# Glutathione S-transferase U18 (GSTU18), Arabidopsis thaliana

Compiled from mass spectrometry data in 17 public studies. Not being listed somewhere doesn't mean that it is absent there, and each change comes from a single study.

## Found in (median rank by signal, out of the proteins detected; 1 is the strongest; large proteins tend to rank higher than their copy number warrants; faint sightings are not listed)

- whole plant  rank 2200 of 4600 (3 studies, 1800 to 4300)
- leaf epidermis (Arabidopsis thaliana with Fusarium graminearum)  rank 2000 of 3600 (1 study)
- seedling  rank 2700 of 5700 (4 studies, 2400 to 3000)
- rosette  rank 2600 of 4600 (2 studies, 2000 to 3200)
- shoot  rank 2800 of 5200 (4 studies, 2100 to 3700)
- leaf  rank 2400 of 3700 (1 study)
- seed  rank 5200 of 7800 (1 study)

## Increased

- 8 h high light vs normal light, in leaves of 5-week-old Arabidopsis thaliana Col-0 plants: 2.4x (n=4)

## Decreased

- lon1-1 mutant vs wild type Col-0, in 8-day-old dark-grown seedlings of Arabidopsis thaliana: 1.8x (n=3)
- carbon starvation vs control with carbon, in atg5 knockout, in Arabidopsis thaliana plants: 2.3x (n=4)
- carbon starvation vs control with carbon, in atg7 knockout, in Arabidopsis thaliana plants: 2.3x (n=4)
- carbon starvation vs control with carbon, in atg8 nine-gene mutant, in Arabidopsis thaliana plants: 3.7x (n=4)